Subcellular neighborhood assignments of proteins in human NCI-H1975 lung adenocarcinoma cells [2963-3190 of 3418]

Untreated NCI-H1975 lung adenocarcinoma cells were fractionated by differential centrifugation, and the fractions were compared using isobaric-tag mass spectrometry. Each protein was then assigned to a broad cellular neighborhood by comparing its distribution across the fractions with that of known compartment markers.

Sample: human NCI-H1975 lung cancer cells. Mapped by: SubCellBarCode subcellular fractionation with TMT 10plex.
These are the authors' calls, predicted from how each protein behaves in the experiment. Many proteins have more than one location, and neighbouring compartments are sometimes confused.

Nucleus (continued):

| Gene name | Protein id | Description | Note |
| --- | --- | --- | --- |
| TNRC6A | Q8NDV7 | Trinucleotide repeat-containing gene 6A protein | UniProt's location: cytoplasm and p-body |
| TNRC6B | Q9UPQ9 | Trinucleotide repeat-containing gene 6B protein | UniProt's location: cytoplasm and p-body |
| TOE1 | Q96GM8 | Target of EGR1 protein 1 |  |
| TONSL | Q96HA7 | Tonsoku-like protein |  |
| TOP1 | P11387 | DNA topoisomerase 1 |  |
| TOP2A | P11388 | DNA topoisomerase 2-alpha |  |
| TOP2B | Q02880 | DNA topoisomerase 2-beta |  |
| TOPBP1 | Q92547 | DNA topoisomerase 2-binding protein 1 |  |
| TOPORS | Q9NS56 | E3 ubiquitin-protein ligase Topors |  |
| TOR1AIP1 | Q5JTV8 | Torsin-1A-interacting protein 1 |  |
| TOX2 | Q96NM4 | TOX high mobility group box family member 2 |  |
| TOX4 | O94842 | TOX high mobility group box family member 4 |  |
| TP53 | P04637 | Cellular tumor antigen p53 |  |
| TP53BP1 | Q12888 | TP53-binding protein 1 |  |
| TP63 | Q9H3D4 | Tumor protein 63 |  |
| TPP2 | P29144 | Tripeptidyl-peptidase 2 |  |
| TPX2 | Q9ULW0 | Targeting protein for Xklp2 |  |
| TRA2A | Q13595 | Transformer-2 protein homolog alpha |  |
| TRA2B | P62995 | Transformer-2 protein homolog beta |  |
| TRERF1 | Q96PN7 | Transcriptional-regulating factor 1 |  |
| TRIAP1 | O43715 | TP53-regulated inhibitor of apoptosis 1 | UniProt's location: mitochondrion |
| TRIB3 | Q96RU7 | Tribbles homolog 3 |  |
| TRIM22 | Q8IYM9 | E3 ubiquitin-protein ligase TRIM22 |  |
| TRIM24 | O15164 | Transcription intermediary factor 1-alpha |  |
| TRIM28 | Q13263 | Transcription intermediary factor 1-beta |  |
| TRIM33 | Q9UPN9 | E3 ubiquitin-protein ligase TRIM33 |  |
| TRIM56 | Q9BRZ2 | E3 ubiquitin-protein ligase TRIM56 | UniProt's location: cytoplasm |
| TRIM8 | Q9BZR9 | E3 ubiquitin-protein ligase TRIM8 |  |
| TRIP12 | Q14669 | E3 ubiquitin-protein ligase TRIP12 |  |
| TRIP4 | Q15650 | Activating signal cointegrator 1 |  |
| TRIR | Q9BQ61 | Telomerase RNA component interacting RNase |  |
| TRMT1 | Q9NXH9 | tRNA (guanine(26)-N(2))-dimethyltransferase |  |
| TRMT10A | Q8TBZ6 | tRNA methyltransferase 10 homolog A |  |
| TRMT13 | Q9NUP7 | tRNA:m(4)X modification enzyme TRM13 homolog |  |
| TRMT1L | Q7Z2T5 | tRNA (guanine(27)-N(2))-dimethyltransferase |  |
| TRMT2A | Q8IZ69 | tRNA (uracil-5-)-methyltransferase homolog A | UniProt's location: cytoplasm and cytosol |
| TRMT5 | Q32P41 | tRNA (guanine(37)-N(1))-methyltransferase |  |
| TRMT6 | Q9UJA5 | tRNA (adenine(58)-N(1))-methyltransferase non-catalytic subunit TRM6 |  |
| TRMT61A | Q96FX7 | tRNA (adenine(58)-N(1))-methyltransferase catalytic subunit TRMT61A |  |
| TRMU | O75648 | Mitochondrial tRNA-specific 2-thiouridylase 1 | UniProt's location: mitochondrion |
| TRPC1 | P48995 | Short transient receptor potential channel 1 | UniProt's location: cell membrane |
| TRPS1 | Q9UHF7 | Zinc finger transcription factor Trps1 |  |
| TRRAP | Q9Y4A5 | Transformation/transcription domain-associated protein |  |
| TSEN2 | Q8NCE0 | tRNA-splicing endonuclease subunit Sen2 |  |
| TSEN34 | Q9BSV6 | tRNA-splicing endonuclease subunit Sen34 |  |
| TSEN54 | Q7Z6J9 | tRNA-splicing endonuclease subunit Sen54 |  |
| TSNAXIP1 | Q2TAA8 | Translin-associated factor X-interacting protein 1 | UniProt's location: cytoplasm and perinuclear region |
| TSPYL1 | Q9H0U9 | Testis-specific Y-encoded-like protein 1 |  |
| TSPYL2 | Q9H2G4 | Testis-specific Y-encoded-like protein 2 |  |
| TTC14 | Q96N46 | Tetratricopeptide repeat protein 14 |  |
| TTC33 | Q6PID6 | Tetratricopeptide repeat protein 33 |  |
| TTF1 | Q15361 | Transcription termination factor 1 |  |
| TULP3 | O75386 | Tubby-related protein 3 |  |
| TUSC1 | Q2TAM9 | Tumor suppressor candidate gene 1 protein |  |
| TUT1 | Q9H6E5 | Speckle targeted PIP5K1A-regulated poly(A) polymerase |  |
| TWISTNB | L8E9H7 | Alternative protein TWISTNB |  |
| TXNDC12 | O95881 | Thioredoxin domain-containing protein 12 | UniProt's location: endoplasmic reticulum |
| TXNDC16 | Q9P2K2 | Thioredoxin domain-containing protein 16 | UniProt's location: secreted and endoplasmic reticulum |
| TXNDC5 | Q8NBS9 | Thioredoxin domain-containing protein 5 | UniProt's location: endoplasmic reticulum |
| U2AF2 | P26368 | Splicing factor U2AF 65 kDa subunit |  |
| U2SURP | O15042 | U2 snRNP-associated SURP motif-containing protein |  |
| UACA | Q9BZF9 | Uveal autoantigen with coiled-coil domains and ankyrin repeats |  |
| UBA2 | Q9UBT2 | SUMO-activating enzyme subunit 2 |  |
| UBAP2L | Q14157 | Ubiquitin-associated protein 2-like |  |
| UBOX5 | O94941 | RING finger protein 37 |  |
| UBP1 | Q9NZI7 | Upstream-binding protein 1 |  |
| UBR5 | O95071 | E3 ubiquitin-protein ligase UBR5 |  |
| UBXN7 | O94888 | UBX domain-containing protein 7 |  |
| UFD1 | Q92890 | Ubiquitin recognition factor in ER-associated degradation protein 1 |  |
| UGGT1 | Q9NYU2 | UDP-glucose:glycoprotein glucosyltransferase 1 | UniProt's location: endoplasmic reticulum |
| UHRF1 | Q96T88 | E3 ubiquitin-protein ligase UHRF1 |  |
| UHRF2 | Q96PU4 | E3 ubiquitin-protein ligase UHRF2 |  |
| UIMC1 | Q96RL1 | BRCA1-A complex subunit RAP80 |  |
| UNG | P13051 | Uracil-DNA glycosylase |  |
| UPF1 | Q92900 | Regulator of nonsense transcripts 1 |  |
| UPF3B | Q9BZI7 | Regulator of nonsense transcripts 3B |  |
| URB1 | O60287 | Nucleolar pre-ribosomal-associated protein 1 |  |
| URB2 | Q14146 | Unhealthy ribosome biogenesis protein 2 homolog |  |
| USF2 | Q15853 | Upstream stimulatory factor 2 |  |
| USP1 | O94782 | Ubiquitin carboxyl-terminal hydrolase 1 |  |
| USP10 | Q14694 | Ubiquitin carboxyl-terminal hydrolase 10 |  |
| USP11 | P51784 | Ubiquitin carboxyl-terminal hydrolase 11 |  |
| USP22 | Q9UPT9 | Ubiquitin carboxyl-terminal hydrolase 22 |  |
| USP28 | Q96RU2 | Ubiquitin carboxyl-terminal hydrolase 28 |  |
| USP3 | Q9Y6I4 | Ubiquitin carboxyl-terminal hydrolase 3 |  |
| USP34 | Q70CQ2 | Ubiquitin carboxyl-terminal hydrolase 34 |  |
| USP36 | Q9P275 | Ubiquitin carboxyl-terminal hydrolase 36 |  |
| USP37 | Q86T82 | Ubiquitin carboxyl-terminal hydrolase 37 |  |
| USP39 | Q53GS9 | Ubiquitin carboxyl-terminal hydrolase 39 |  |
| USP48 | Q86UV5 | Ubiquitin carboxyl-terminal hydrolase 48 |  |
| USP7 | Q93009 | Ubiquitin carboxyl-terminal hydrolase 7 |  |
| UTP11 | Q9Y3A2 | Probable U3 small nucleolar RNA-associated protein 11 |  |
| UTP14A | Q9BVJ6 | U3 small nucleolar RNA-associated protein 14 homolog A |  |
| UTP15 | Q8TED0 | U3 small nucleolar RNA-associated protein 15 homolog |  |
| UTP18 | Q9Y5J1 | U3 small nucleolar RNA-associated protein 18 homolog |  |
| UTP20 | O75691 | Small subunit processome component 20 homolog |  |
| UTP3 | Q9NQZ2 | Something about silencing protein 10 |  |
| UTP4 | Q969X6 | U3 small nucleolar RNA-associated protein 4 homolog |  |
| UTP6 | Q9NYH9 | U3 small nucleolar RNA-associated protein 6 homolog |  |
| UTS2 | O95399 | Urotensin-2 | UniProt's location: secreted |
| VAV3 | Q9UKW4 | Guanine nucleotide exchange factor VAV3 |  |
| VCAN | P13611 | Versican core protein | UniProt's location: secreted and extracellular space |
| VGLL4 | Q14135 | Transcription cofactor vestigial-like protein 4 |  |
| VIRMA | Q69YN4 | Protein virilizer homolog |  |
| VMAC | Q2NL98 | Vimentin-type intermediate filament-associated coiled-coil protein | UniProt's location: cytoplasm |
| VPS39 | Q96JC1 | Vam6/Vps39-like protein | UniProt's location: cytoplasm and lysosome |
| VPS72 | Q15906 | Vacuolar protein sorting-associated protein 72 homolog |  |
| VRK1 | Q99986 | Serine/threonine-protein kinase VRK1 |  |
| VWA1 | Q6PCB0 | von Willebrand factor A domain-containing protein 1 | UniProt's location: secreted and extracellular space |
| WAC | Q9BTA9 | WW domain-containing adapter protein with coiled-coil |  |
| WAPL | Q7Z5K2 | Wings apart-like protein homolog |  |
| WASHC2A | Q641Q2 | WASH complex subunit 2A | UniProt's location: early endosome membrane and cell membrane |
| WASHC2C | Q9Y4E1 | WASH complex subunit 2C | UniProt's location: early endosome membrane and cell membrane |
| WBP11 | Q9Y2W2 | WW domain-binding protein 11 |  |
| WBP4 | O75554 | WW domain-binding protein 4 |  |
| WDHD1 | O75717 | WD repeat and HMG-box DNA-binding protein 1 |  |
| WDR12 | Q9GZL7 | Ribosome biogenesis protein WDR12 |  |
| WDR17 | Q8IZU2 | WD repeat-containing protein 17 |  |
| WDR18 | Q9BV38 | WD repeat-containing protein 18 |  |
| WDR25 | Q64LD2 | WD repeat-containing protein 25 |  |
| WDR3 | Q9UNX4 | WD repeat-containing protein 3 |  |
| WDR33 | Q9C0J8 | pre-mRNA 3' end processing protein WDR33 |  |
| WDR36 | Q8NI36 | WD repeat-containing protein 36 |  |
| WDR4 | P57081 | tRNA (guanine-N(7)-)-methyltransferase non-catalytic subunit WDR4 |  |
| WDR43 | Q15061 | WD repeat-containing protein 43 |  |
| WDR46 | O15213 | WD repeat-containing protein 46 |  |
| WDR5 | P61964 | WD repeat-containing protein 5 |  |
| WDR55 | Q9H6Y2 | WD repeat-containing protein 55 |  |
| WDR70 | Q9NW82 | WD repeat-containing protein 70 |  |
| WDR74 | Q6RFH5 | WD repeat-containing protein 74 |  |
| WDR75 | Q8IWA0 | WD repeat-containing protein 75 |  |
| WDR76 | Q9H967 | WD repeat-containing protein 76 |  |
| WDR82 | Q6UXN9 | WD repeat-containing protein 82 |  |
| WDR89 | Q96FK6 | WD repeat-containing protein 89 |  |
| WIZ | O95785 | Protein Wiz |  |
| WNK3 | Q9BYP7 | Serine/threonine-protein kinase WNK3 | UniProt's location: cytoplasm |
| WRNIP1 | Q96S55 | ATPase WRNIP1 |  |
| WTAP | Q15007 | Pre-mRNA-splicing regulator WTAP |  |
| XAB2 | Q9HCS7 | Pre-mRNA-splicing factor SYF1 |  |
| XIRP2 | A4UGR9 | Xin actin-binding repeat-containing protein 2 | UniProt's location: cell junction |
| XPA | P23025 | DNA repair protein complementing XP-A cells |  |
| XPC | Q01831 | DNA repair protein complementing XP-C cells |  |
| XRCC1 | P18887 | DNA repair protein XRCC1 |  |
| XRCC2 | O43543 | DNA repair protein XRCC2 |  |
| XRCC4 | Q13426 | DNA repair protein XRCC4 |  |
| XRCC5 | P13010 | X-ray repair cross-complementing protein 5 |  |
| XRCC6 | P12956 | X-ray repair cross-complementing protein 6 |  |
| XRN1 | Q8IZH2 | 5'-3' exoribonuclease 1 | UniProt's location: cytoplasm |
| XRN2 | Q9H0D6 | 5'-3' exoribonuclease 2 |  |
| YAF2 | Q8IY57 | YY1-associated factor 2 |  |
| YBX1 | P67809 | Y-box-binding protein 1 |  |
| YBX2 | Q9Y2T7 | Y-box-binding protein 2 |  |
| YBX3 | P16989 | Y-box-binding protein 3 |  |
| YTHDC1 | Q96MU7 | YTH domain-containing protein 1 |  |
| YTHDC2 | Q9H6S0 | 3'-5' RNA helicase YTHDC2 | UniProt's location: cytoplasm and perinuclear region |
| YTHDF1 | Q9BYJ9 | YTH domain-containing family protein 1 | UniProt's location: cytoplasm and p-body |
| YTHDF3 | Q7Z739 | YTH domain-containing family protein 3 | UniProt's location: cytoplasm and cytosol |
| YY1 | P25490 | Transcriptional repressor protein YY1 |  |
| YY1AP1 | Q9H869 | YY1-associated protein 1 |  |
| ZBED1 | O96006 | E3 SUMO-protein ligase ZBED1 |  |
| ZBED4 | O75132 | Zinc finger BED domain-containing protein 4 |  |
| ZBED6 | P86452 | Zinc finger BED domain-containing protein 6 |  |
| ZBTB1 | Q9Y2K1 | Zinc finger and BTB domain-containing protein 1 |  |
| ZBTB14 | O43829 | Zinc finger and BTB domain-containing protein 14 |  |
| ZBTB18 | Q99592 | Zinc finger and BTB domain-containing protein 18 |  |
| ZBTB2 | Q8N680 | Zinc finger and BTB domain-containing protein 2 |  |
| ZBTB20 | Q9HC78 | Zinc finger and BTB domain-containing protein 20 |  |
| ZBTB21 | Q9ULJ3 | Zinc finger and BTB domain-containing protein 21 |  |
| ZBTB24 | O43167 | Zinc finger and BTB domain-containing protein 24 |  |
| ZBTB33 | Q86T24 | Transcriptional regulator Kaiso |  |
| ZBTB38 | Q8NAP3 | Zinc finger and BTB domain-containing protein 38 |  |
| ZBTB4 | Q9P1Z0 | Zinc finger and BTB domain-containing protein 4 |  |
| ZBTB41 | Q5SVQ8 | Zinc finger and BTB domain-containing protein 41 |  |
| ZBTB43 | O43298 | Zinc finger and BTB domain-containing protein 43 |  |
| ZBTB44 | Q8NCP5 | Zinc finger and BTB domain-containing protein 44 |  |
| ZBTB46 | Q86UZ6 | Zinc finger and BTB domain-containing protein 46 |  |
| ZBTB49 | Q6ZSB9 | Zinc finger and BTB domain-containing protein 49 |  |
| ZBTB5 | O15062 | Zinc finger and BTB domain-containing protein 5 |  |
| ZBTB6 | Q15916 | Zinc finger and BTB domain-containing protein 6 |  |
| ZBTB7A | O95365 | Zinc finger and BTB domain-containing protein 7A |  |
| ZBTB9 | Q96C00 | Zinc finger and BTB domain-containing protein 9 |  |
| ZC3H10 | Q96K80 | Zinc finger CCCH domain-containing protein 10 |  |
| ZC3H13 | Q5T200 | Zinc finger CCCH domain-containing protein 13 |  |
| ZC3H15 | Q8WU90 | Zinc finger CCCH domain-containing protein 15 |  |
| ZC3H18 | Q86VM9 | Zinc finger CCCH domain-containing protein 18 |  |
| ZC3H3 | Q8IXZ2 | Zinc finger CCCH domain-containing protein 3 |  |
| ZC3H4 | Q9UPT8 | Zinc finger CCCH domain-containing protein 4 |  |
| ZC3H6 | P61129 | Zinc finger CCCH domain-containing protein 6 |  |
| ZC3H7A | Q8IWR0 | Zinc finger CCCH domain-containing protein 7A |  |
| ZC3H7B | Q9UGR2 | Zinc finger CCCH domain-containing protein 7B |  |
| ZC3H8 | Q8N5P1 | Zinc finger CCCH domain-containing protein 8 |  |
| ZC3HAV1 | Q7Z2W4 | Zinc finger CCCH-type antiviral protein 1 |  |
| ZC3HC1 | Q86WB0 | Zinc finger C3HC-type protein 1 |  |
| ZCCHC10 | Q8TBK6 | Zinc finger CCHC domain-containing protein 10 |  |
| ZCCHC17 | Q9NP64 | Zinc finger CCHC domain-containing protein 17 |  |
| ZCCHC3 | Q9NUD5 | Zinc finger CCHC domain-containing protein 3 | UniProt's location: cytoplasm |
| ZCCHC4 | Q9H5U6 | rRNA N(6)-adenosine-methyltransferase ZCCHC4 |  |
| ZCCHC6 | Q96KX5 | ZCCHC6 protein |  |
| ZCCHC7 | Q8N3Z6 | Zinc finger CCHC domain-containing protein 7 |  |
| ZCCHC8 | Q6NZY4 | Zinc finger CCHC domain-containing protein 8 |  |
| ZCCHC9 | Q8N567 | Zinc finger CCHC domain-containing protein 9 |  |
| ZCRB1 | Q8TBF4 | Zinc finger CCHC-type and RNA-binding motif-containing protein 1 |  |
| ZCWPW1 | Q9H0M4 | Zinc finger CW-type PWWP domain protein 1 |  |
| ZDBF2 | Q9HCK1 | DBF4-type zinc finger-containing protein 2 |  |
| ZEB1 | P37275 | Zinc finger E-box-binding homeobox 1 |  |
| ZFAND3 | Q9H8U3 | AN1-type zinc finger protein 3 |  |
| ZFAT | Q9P243 | Zinc finger protein ZFAT |  |
| ZFC3H1 | O60293 | Zinc finger C3H1 domain-containing protein |  |
| ZFHX3 | Q15911 | Zinc finger homeobox protein 3 |  |
| ZFHX4 | Q86UP3 | Zinc finger homeobox protein 4 |  |
| ZFP3 | Q96NJ6 | Zinc finger protein 3 homolog |  |
| ZFP30 | Q9Y2G7 | Zinc finger protein 30 homolog |  |
| ZFP36L2 | P47974 | mRNA decay activator protein ZFP36L2 |  |
| ZFP37 | Q9Y6Q3 | Zinc finger protein 37 homolog |  |
| ZFP62 | Q8NB50 | Zinc finger protein 62 homolog |  |
| ZFP64 | Q9NTW7 | Zinc finger protein 64 |  |
| ZFP82 | Q8N141 | Zinc finger protein 82 homolog |  |
| ZFP90 | Q8TF47 | Zinc finger protein 90 homolog |  |
| ZFP91 | Q96JP5 | E3 ubiquitin-protein ligase ZFP91 |  |
| ZFPM1 | Q8IX07 | Zinc finger protein ZFPM1 |  |
| ZFR | Q96KR1 | Zinc finger RNA-binding protein |  |
| ZFYVE16 | Q7Z3T8 | Zinc finger FYVE domain-containing protein 16 | UniProt's location: cytoplasm and early endosome membrane |
| ZFYVE21 | Q9BQ24 | Zinc finger FYVE domain-containing protein 21 | UniProt's location: cell junction and focal adhesion |
| ZFYVE9 | O95405 | Zinc finger FYVE domain-containing protein 9 | UniProt's location: cytoplasm and early endosome membrane |
| ZGPAT | Q8N5A5 | Zinc finger CCCH-type with G patch domain-containing protein |  |
| ZGRF1 | Q86YA3 | 5'-3' DNA helicase ZGRF1 |  |
| ZHX1 | Q9UKY1 | Zinc fingers and homeoboxes protein 1 |  |
| ZHX2 | Q9Y6X8 | Zinc fingers and homeoboxes protein 2 |  |